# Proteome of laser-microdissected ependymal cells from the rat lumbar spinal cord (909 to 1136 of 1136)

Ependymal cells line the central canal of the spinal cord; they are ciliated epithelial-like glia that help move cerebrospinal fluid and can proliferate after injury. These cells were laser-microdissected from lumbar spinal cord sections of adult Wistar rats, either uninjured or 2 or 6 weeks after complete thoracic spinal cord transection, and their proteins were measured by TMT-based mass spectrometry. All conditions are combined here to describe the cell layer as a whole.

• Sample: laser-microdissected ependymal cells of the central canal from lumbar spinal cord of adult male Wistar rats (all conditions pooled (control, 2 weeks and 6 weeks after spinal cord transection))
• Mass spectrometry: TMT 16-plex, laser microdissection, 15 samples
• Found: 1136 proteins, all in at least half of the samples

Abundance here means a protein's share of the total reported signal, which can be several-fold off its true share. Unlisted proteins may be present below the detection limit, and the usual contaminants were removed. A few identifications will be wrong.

| rank | symbol | description | amount (ppm) | detected in |
| --- | --- | --- | --- | --- |
| 909 | Dhx15 | RNA helicase | 140 | 15/15 |
| 910 | Padi2 | Protein-arginine deiminase type-2 | 140 | 15/15 |
| 911 | Rbmx | RNA-binding motif protein, X chromosome | 140 | 15/15 |
| 912 | Strap | Serine-threonine kinase receptor-associated protein | 130 | 15/15 |
| 913 | Cd99 | Cd99 protein | 130 | 15/15 |
| 914 | Shmt2 | Serine hydroxymethyltransferase | 130 | 15/15 |
| 915 | Mdp1 | Magnesium-dependent phosphatase 1 | 130 | 15/15 |
| 916 | Arpc3 | Actin-related protein 2/3 complex subunit 3 | 130 | 15/15 |
| 917 | Vars1 | Valine--tRNA ligase | 130 | 15/15 |
| 918 | Hnrnpab | Heterogeneous nuclear ribonucleoprotein A/B | 130 | 15/15 |
| 919 | Atp1b3 | Sodium/potassium-transporting ATPase subunit beta-3 | 130 | 15/15 |
| 920 | Me1 | NADP-dependent malic enzyme | 130 | 15/15 |
| 921 | Eci2 | Enoyl-CoA delta isomerase 2 | 130 | 15/15 |
| 922 | Grpel1 | GrpE protein homolog 1, mitochondrial | 130 | 15/15 |
| 923 | Isoc1 | Isochorismatase domain-containing protein 1 | 130 | 15/15 |
| 924 | Akap9 | A-kinase anchoring protein 9 | 130 | 15/15 |
| 925 | Plcd1 | 1-phosphatidylinositol 4,5-bisphosphate phosphodiesterase delta-1 | 130 | 15/15 |
| 926 | Q5U2Q3 | Ester hydrolase C11orf54 homolog | 130 | 15/15 |
| 927 | Cbx5 | Cbx5 protein | 130 | 15/15 |
| 928 | Sf3a2 | Splicing factor 3A subunit 2 | 130 | 15/15 |
| 929 | Nid1 | Nidogen 1 | 130 | 15/15 |
| 930 | Lamb1 | Laminin subunit beta-1 | 130 | 15/15 |
| 931 | Rlbp1 | Retinaldehyde-binding protein 1 | 130 | 15/15 |
| 932 | Dync1li2 | Cytoplasmic dynein 1 light intermediate chain 2 | 130 | 15/15 |
| 933 | Acly | ATP-citrate synthase | 130 | 15/15 |
| 934 | Ndufa13 | NADH dehydrogenase [ubiquinone] 1 alpha subcomplex subunit 13 | 130 | 15/15 |
| 935 | Ccar2 | Cell cycle and apoptosis regulator 2 | 130 | 15/15 |
| 936 | Lrp2 | Low-density lipoprotein receptor-related protein 2 | 130 | 15/15 |
| 937 | Rpl32 | Large ribosomal subunit protein eL32 | 120 | 15/15 |
| 938 | Sorbs2 | Sorbin and SH3 domain-containing protein 2 | 120 | 15/15 |
| 939 | Fam185a |  | 120 | 15/15 |
| 940 | Uqcrfs1 | Cytochrome b-c1 complex subunit Rieske, mitochondrial | 120 | 15/15 |
| 941 | Ak2 | Adenylate kinase 2, mitochondrial | 120 | 15/15 |
| 942 | Stat5b/Stat5a | Signal transducer and activator of transcription 5B | 120 | 15/15 |
| 943 | Pfdn5 | Prefoldin subunit 5 | 120 | 15/15 |
| 944 | Psmb3 | Proteasome subunit beta type-3 | 120 | 15/15 |
| 945 | Vwa5a | von Willebrand factor A domain-containing protein 5A | 120 | 15/15 |
| 946 | Ppp1ca/Ppp1cb/Ppp1cc | Serine/threonine-protein phosphatase PP1-alpha catalytic subunit | 120 | 15/15 |
| 947 | Rps27/Rps27l | Small ribosomal subunit protein eS27 | 120 | 15/15 |
| 948 | Hdlbp | Vigilin | 120 | 15/15 |
| 949 | Ro60 | RNA-binding protein RO60 | 110 | 15/15 |
| 950 | Synj1 | Synaptojanin-1 | 110 | 15/15 |
| 951 | S100a13 |  | 110 | 15/15 |
| 952 | Glrx3 | Glutaredoxin-3 | 110 | 15/15 |
| 953 | Acot7 | Cytosolic acyl coenzyme A thioester hydrolase | 110 | 15/15 |
| 954 | Nadk2 | NAD kinase 2, mitochondrial | 110 | 15/15 |
| 955 | Lamb2 | Laminin subunit beta-2 | 110 | 15/15 |
| 956 | Taf15 | TATA-box binding protein associated factor 15 | 110 | 15/15 |
| 957 | Ift56 | Intraflagellar transport protein 56 | 110 | 15/15 |
| 958 | Ncdn | Neurochondrin | 110 | 15/15 |
| 959 | Sirt2 | NAD-dependent protein deacetylase sirtuin-2 | 110 | 15/15 |
| 960 | Nup98 | Nuclear pore complex protein Nup98-Nup96 | 110 | 15/15 |
| 961 | Mlf1 | Myeloid leukemia factor 1 | 110 | 15/15 |
| 962 | Dnm1 | Dynamin-1 | 110 | 15/15 |
| 963 | Cpsf6 | Cleavage and polyadenylation specificity factor subunit 6 | 110 | 15/15 |
| 964 | Slc12a5 | Solute carrier family 12 member 5 | 110 | 15/15 |
| 965 | Tcea1 | Transcription elongation factor A protein 1 | 110 | 14/15 |
| 966 | Snrpa1 | Small nuclear ribonucleoprotein polypeptide A' | 110 | 15/15 |
| 967 | Scpep1 | Retinoid-inducible serine carboxypeptidase | 110 | 15/15 |
| 968 | Iqgap1 |  | 110 | 15/15 |
| 969 | Cdc5l | Cell division cycle 5-like protein | 110 | 15/15 |
| 970 | Dync1i2 | Cytoplasmic dynein 1 intermediate chain 2 | 110 | 15/15 |
| 971 | Pdcd6 | Programmed cell death protein 6 | 100 | 15/15 |
| 972 | Acsf2 | Medium-chain acyl-CoA ligase ACSF2, mitochondrial | 100 | 15/15 |
| 973 | Hpcal1/Hpca/Ncald | Hippocalcin-like protein 1 | 100 | 15/15 |
| 974 | Serpinh1 | Serpin H1 | 100 | 15/15 |
| 975 | Sbds | Ribosome maturation protein SBDS | 100 | 15/15 |
| 976 | Lancl1 | Glutathione S-transferase LANCL1 | 100 | 15/15 |
| 977 | Wdr19 | WD repeat-containing protein 19 | 100 | 15/15 |
| 978 | Eif3i | Eukaryotic translation initiation factor 3 subunit I | 100 | 15/15 |
| 979 | Stx12 | Syntaxin-12 | 100 | 15/15 |
| 980 | Rpl27a | Large ribosomal subunit protein uL15 | 100 | 15/15 |
| 981 | Mars1 | Methionine--tRNA ligase, cytoplasmic | 99 | 15/15 |
| 982 | Cops2 | COP9 signalosome complex subunit 2 | 99 | 15/15 |
| 983 | Slc25a11 | Mitochondrial 2-oxoglutarate/malate carrier protein | 98 | 15/15 |
| 984 | Ndufa12 | NADH dehydrogenase [ubiquinone] 1 alpha subcomplex subunit 12 | 98 | 15/15 |
| 985 | A0A0G2JUX5 |  | 98 | 15/15 |
| 986 | Pcna | Proliferating cell nuclear antigen | 98 | 15/15 |
| 987 | Acat2 | Acetyl-CoA acetyltransferase, cytosolic | 97 | 15/15 |
| 988 | Rab5a | Ras-related protein Rab-5A | 97 | 15/15 |
| 989 | Cobll1 | Cordon-bleu WH2 repeat protein-like 1 | 97 | 15/15 |
| 990 | Ccar1 | Cell division cycle and apoptosis regulator protein 1 | 97 | 15/15 |
| 991 | G3bp2 | Ras GTPase-activating protein-binding protein 2 | 96 | 15/15 |
| 992 | Ube2v1 | Ubiquitin conjugating enzyme E2 V1 | 96 | 15/15 |
| 993 | Gstt2 | Glutathione S-transferase theta-2 | 95 | 15/15 |
| 994 | Cfap300 | Cilia- and flagella-associated protein 300 | 95 | 15/15 |
| 995 | Tcof1 | Treacle ribosome biogenesis factor 1 | 95 | 15/15 |
| 996 | Sqor | Sulfide:quinone oxidoreductase, mitochondrial | 94 | 15/15 |
| 997 | Nhp2 |  | 93 | 15/15 |
| 998 | Lasp1 | LIM and SH3 domain protein 1 | 93 | 15/15 |
| 999 | Ndufv1 | NADH dehydrogenase [ubiquinone] flavoprotein 1, mitochondrial | 92 | 15/15 |
| 1000 | Ctnna2 | Catenin alpha-2 | 92 | 15/15 |
| 1001 | Pgd | 6-phosphogluconate dehydrogenase, decarboxylating | 92 | 15/15 |
| 1002 | Atxn2l | Atxn2l protein | 92 | 15/15 |
| 1003 | Nqo1 | NAD(P)H dehydrogenase [quinone] 1 | 90 | 15/15 |
| 1004 | Itpa | Inosine triphosphate pyrophosphatase | 90 | 15/15 |
| 1005 | Ddx6 | Probable ATP-dependent RNA helicase DDX6 | 89 | 15/15 |
| 1006 | Ddo | D-aspartate oxidase | 89 | 15/15 |
| 1007 | Brd3 | Bromodomain containing 3 | 88 | 15/15 |
| 1008 | Bola1 | BolA-like protein 1 | 88 | 15/15 |
| 1009 | Rtcb | RNA-splicing ligase RtcB homolog | 88 | 15/15 |
| 1010 | Golm2 | Protein GOLM2 | 86 | 15/15 |
| 1011 | Cyfip1 | Cytoplasmic FMR1-interacting protein | 86 | 15/15 |
| 1012 | Cyb5a | Cytochrome b5 | 85 | 15/15 |
| 1013 | Copz1 | Coatomer subunit zeta | 85 | 15/15 |
| 1014 | Hopx | Homeodomain-only protein | 84 | 15/15 |
| 1015 | Slc25a20 | Mitochondrial carnitine/acylcarnitine carrier protein | 84 | 15/15 |
| 1016 | Akap2 | A-kinase anchor protein 2 | 84 | 15/15 |
| 1017 | Psmc1 | 26S proteasome regulatory subunit 4 | 83 | 15/15 |
| 1018 | Acaa1a/Acaa1b | 3-ketoacyl-CoA thiolase A, peroxisomal | 83 | 15/15 |
| 1019 | Eloc | Elongin-C | 83 | 15/15 |
| 1020 | Ubxn1 | UBX domain-containing protein 1 | 83 | 15/15 |
| 1021 | Agt | Angiotensinogen | 82 | 15/15 |
| 1022 | Limch1 | LIM and calponin homology domains 1 | 82 | 15/15 |
| 1023 | Atp2a1/Atp2a2 | Sarcoplasmic/endoplasmic reticulum calcium ATPase 1 | 81 | 15/15 |
| 1024 | Anp32e | Acidic leucine-rich nuclear phosphoprotein 32 family member E | 81 | 15/15 |
| 1025 | Pspc1 | Paraspeckle component 1 | 80 | 15/15 |
| 1026 | Pccb | Propionyl-CoA carboxylase beta chain, mitochondrial | 80 | 15/15 |
| 1027 | Cep135 | Centrosomal protein 135 | 80 | 15/15 |
| 1028 | Rpn2 | Dolichyl-diphosphooligosaccharide--protein glycosyltransferase subunit 2 | 79 | 15/15 |
| 1029 | Wars1 | Tryptophan--tRNA ligase, cytoplasmic | 79 | 15/15 |
| 1030 | Gart | Trifunctional purine biosynthetic protein adenosine-3 | 78 | 15/15 |
| 1031 | Farsa | Phenylalanine--tRNA ligase alpha subunit | 77 | 15/15 |
| 1032 | Tkfc | Triokinase/FMN cyclase | 76 | 15/15 |
| 1033 | Sec11a | Signal peptidase complex catalytic subunit SEC11A | 75 | 15/15 |
| 1034 | Cd81 | CD81 antigen | 75 | 15/15 |
| 1035 | Anp32b | Acidic leucine-rich nuclear phosphoprotein 32 family member B | 74 | 15/15 |
| 1036 | Spcs2 | Signal peptidase complex subunit 2 | 73 | 15/15 |
| 1037 | Fbn1 | Fibrillin-1 | 73 | 15/15 |
| 1038 | Ppp2r5d | Serine/threonine-protein phosphatase 2A 56 kDa regulatory subunit | 72 | 15/15 |
| 1039 | Prpf8 | Pre-mRNA-processing-splicing factor 8 | 72 | 15/15 |
| 1040 | Dbt | Dihydrolipoamide acetyltransferase component of pyruvate dehydrogenase complex | 72 | 15/15 |
| 1041 | Dnaja4 | DnaJ (Hsp40) homolog, subfamily A, member 4 | 72 | 15/15 |
| 1042 | Napg | Gamma-soluble NSF attachment protein | 71 | 15/15 |
| 1043 | Rab6a | Ras-related protein Rab-6A | 71 | 15/15 |
| 1044 | S100b | Protein S100-B | 71 | 15/15 |
| 1045 | Snx1 | Sorting nexin-1 | 70 | 15/15 |
| 1046 | Blvrb |  | 69 | 15/15 |
| 1047 | Ktn1 | Kinectin 1 | 69 | 15/15 |
| 1048 | Ift140 | Intraflagellar transport protein 140 homolog | 69 | 15/15 |
| 1049 | Scg2 | Secretogranin-2 | 69 | 15/15 |
| 1050 | S100a1 | Protein S100-A1 | 68 | 15/15 |
| 1051 | Slc25a12 | Electrogenic aspartate/glutamate antiporter SLC25A12, mitochondrial | 68 | 15/15 |
| 1052 | Atp2b2 | Plasma membrane calcium-transporting ATPase 2 | 67 | 15/15 |
| 1053 | Ca2 | Carbonic anhydrase 2 | 67 | 15/15 |
| 1054 | Ogn | Mimecan | 67 | 15/15 |
| 1055 | Gtf2i | General transcription factor II-I | 65 | 15/15 |
| 1056 | Cox7a2 | Cytochrome c oxidase subunit 7A2, mitochondrial | 65 | 15/15 |
| 1057 | Snrpd1 |  | 65 | 15/15 |
| 1058 | Bag3 |  | 64 | 15/15 |
| 1059 | Col6a1 | Collagen alpha-1(VI) chain | 64 | 15/15 |
| 1060 | Ankfy1 | Rabankyrin-5 | 64 | 15/15 |
| 1061 | Poldip3 | Polymerase delta-interacting protein 3 | 64 | 15/15 |
| 1062 | Hdhd2 | Haloacid dehalogenase-like hydrolase domain-containing protein 2 | 64 | 14/15 |
| 1063 | Ranbp2 | E3 SUMO-protein ligase RanBP2 | 63 | 15/15 |
| 1064 | Ctsb | Cathepsin B | 63 | 15/15 |
| 1065 | Sec23ip | SEC23-interacting protein | 62 | 15/15 |
| 1066 | Rangap1 | Ran GTPase-activating protein 1 | 62 | 15/15 |
| 1067 | Dnah5 | Dynein axonemal heavy chain 5 | 62 | 15/15 |
| 1068 | Sgta | Small glutamine-rich tetratricopeptide repeat-containing protein alpha | 62 | 15/15 |
| 1069 | Epb41l3 | Erythrocyte membrane protein band 4.1-like 3 | 61 | 15/15 |
| 1070 | Eif5a | Eukaryotic translation initiation factor 5A-1 | 61 | 15/15 |
| 1071 | Gpd1 | Glycerol-3-phosphate dehydrogenase [NAD(+)], cytoplasmic | 61 | 15/15 |
| 1072 | Rpl27 | Large ribosomal subunit protein eL27 | 61 | 15/15 |
| 1073 | Fam120a | Family with sequence similarity 120 member A | 60 | 15/15 |
| 1074 | Tjp1 | Tight junction protein ZO-1 | 60 | 15/15 |
| 1075 | Pfkl | ATP-dependent 6-phosphofructokinase, liver type | 59 | 15/15 |
| 1076 | Dnaaf1 | Dynein axonemal assembly factor 1 | 58 | 15/15 |
| 1077 | Sec23b | Protein transport protein SEC23 | 56 | 15/15 |
| 1078 | Prdx3 | Thioredoxin-dependent peroxide reductase, mitochondrial | 55 | 15/15 |
| 1079 | Camk2d | Calcium/calmodulin-dependent protein kinase type II subunit delta | 55 | 15/15 |
| 1080 | Dnajb13 | DnaJ homolog subfamily B member 13 | 55 | 15/15 |
| 1081 | Gmfb | Glia maturation factor beta | 54 | 15/15 |
| 1082 | Ddx46 | Probable ATP-dependent RNA helicase DDX46 | 54 | 15/15 |
| 1083 | Dnph1 | 5-hydroxymethyl-dUMP N-hydrolase | 53 | 15/15 |
| 1084 | Arhgap1 | Rho GTPase activating protein 1 | 53 | 15/15 |
| 1085 | Hars1 | Histidine--tRNA ligase, cytoplasmic | 52 | 15/15 |
| 1086 | Glipr1l1 | GLIPR1 like 1 | 52 | 15/15 |
| 1087 | C3 | Complement C3 | 51 | 15/15 |
| 1088 | Fahd1 | Oxaloacetate tautomerase FAHD1, mitochondrial | 51 | 15/15 |
| 1089 | Ak4 | Adenylate kinase 4, mitochondrial | 49 | 15/15 |
| 1090 | Plxnb2 | Plexin B2 | 49 | 15/15 |
| 1091 | Rpl14 | Large ribosomal subunit protein eL14 | 48 | 15/15 |
| 1092 | Sfxn3 | Sideroflexin-3 | 47 | 15/15 |
| 1093 | Vta1 | Vesicle trafficking 1 | 47 | 15/15 |
| 1094 | Vps26b | VPS26 retromer complex component B | 45 | 15/15 |
| 1095 | Mrps36 |  | 44 | 15/15 |
| 1096 | Gna11/Gnaq | Guanine nucleotide-binding protein subunit alpha-11 | 43 | 15/15 |
| 1097 | Fdps | Farnesyl pyrophosphate synthase | 42 | 15/15 |
| 1098 | Adrm1 | Proteasomal ubiquitin receptor ADRM1 | 42 | 15/15 |
| 1099 | Hpx | Hemopexin | 41 | 15/15 |
| 1100 | Prmt5 | Protein arginine N-methyltransferase 5 | 40 | 15/15 |
| 1101 | Nxn | Nucleoredoxin | 40 | 15/15 |
| 1102 | Bbs1 |  | 40 | 15/15 |
| 1103 | Psmc6 | 26S proteasome regulatory subunit 10B | 40 | 15/15 |
| 1104 | Tpd52 | Tumor protein D52 | 38 | 15/15 |
| 1105 | Gstz1 | Maleylacetoacetate isomerase | 37 | 15/15 |
| 1106 | Arpc1a | Actin-related protein 2/3 complex subunit 1A | 37 | 15/15 |
| 1107 | Ube4a | Ubiquitin conjugation factor E4 A | 37 | 15/15 |
| 1108 | Syn2 | Synapsin-2 | 37 | 15/15 |
| 1109 | Fn3krp | protein-ribulosamine 3-kinase | 36 | 15/15 |
| 1110 | Xpo1 | Exportin-1 | 36 | 15/15 |
| 1111 | Zmynd10 | Zinc finger MYND domain-containing protein 10 | 36 | 15/15 |
| 1112 | Snrnp200 | U5 small nuclear ribonucleoprotein 200 kDa helicase | 35 | 15/15 |
| 1113 | Ap1b1 | AP-1 complex subunit beta-1 | 35 | 15/15 |
| 1114 | Cp | Ceruloplasmin | 34 | 15/15 |
| 1115 | Lancl2 | LanC-like protein 2 | 33 | 15/15 |
| 1116 | Srcin1 | SRC kinase signaling inhibitor 1 | 33 | 15/15 |
| 1117 | Galm | Galactose mutarotase | 33 | 15/15 |
| 1118 | Stat3 | Signal transducer and activator of transcription 3 | 32 | 15/15 |
| 1119 | Inppl1 | Phosphatidylinositol 3,4,5-trisphosphate 5-phosphatase 2 | 32 | 15/15 |
| 1120 | Ist1 | IST1 homolog | 27 | 15/15 |
| 1121 | Ap2a1 | AP-2 complex subunit alpha | 26 | 15/15 |
| 1122 | Ahnak2 |  | 26 | 14/15 |
| 1123 | Nucb1 | Nucleobindin-1 | 26 | 15/15 |
| 1124 | Ppa2 | inorganic diphosphatase | 25 | 15/15 |
| 1125 | Alyref | Aly/REF export factor | 24 | 15/15 |
| 1126 | Nap1l4 | Nucleosome assembly protein 1-like 4 | 23 | 15/15 |
| 1127 | Slc4a4 | Electrogenic sodium bicarbonate cotransporter 1 | 22 | 15/15 |
| 1128 | Trim2 | Tripartite motif-containing protein 2 | 22 | 14/15 |
| 1129 | Dpm1 | Dolichol-phosphate mannosyltransferase subunit 1 | 20 | 15/15 |
| 1130 | Hddc3 | Guanosine-3',5'-bis(diphosphate) 3'-pyrophosphohydrolase MESH1 | 20 | 15/15 |
| 1131 | Xrcc5 | X-ray repair cross-complementing protein 5 | 19 | 15/15 |
| 1132 | Sltm | SAFB-like transcription modulator | 18 | 15/15 |
| 1133 | Mybbp1a | Myb-binding protein 1A | 16 | 15/15 |
| 1134 | Plpbp | Pyridoxal phosphate homeostasis protein | 16 | 15/15 |
| 1135 | Clint1 | Enthoprotin | 14 | 12/15 |
| 1136 | Sfxn5 | Sideroflexin-5 | 5.2 | 10/15 |